Flavohemoprotein (hmp), Pseudomonas aeruginosa

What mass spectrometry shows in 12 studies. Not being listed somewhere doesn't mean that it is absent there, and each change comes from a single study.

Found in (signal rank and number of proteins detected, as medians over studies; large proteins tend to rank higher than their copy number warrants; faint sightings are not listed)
- cultured cells (Pseudomonas aeruginosa with Pseudomonas phage WCHPA-P1) — #260 of 3400 (1 study)
- cultured cells — #1300 of 2700 (10 studies, middle half 950 to 1700)
- cultured cells (Pseudomonas aeruginosa with Pseudomonas phage phiKZ) — #1800 of 3000 (2 studies, 1800 to 1900)

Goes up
- hydrogen peroxide (2 h) vs untreated 2 h control [Pseudomonas aeruginosa clinical isolate LESB58 grown in cation-adjusted Mueller-Hinton broth]: 4.2-fold (n=4)

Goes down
- oxaborole-resistant mutant 10 vs wild type [Pseudomonas aeruginosa cultured in LB medium to early stationary phase]: 1.7-fold (n=4)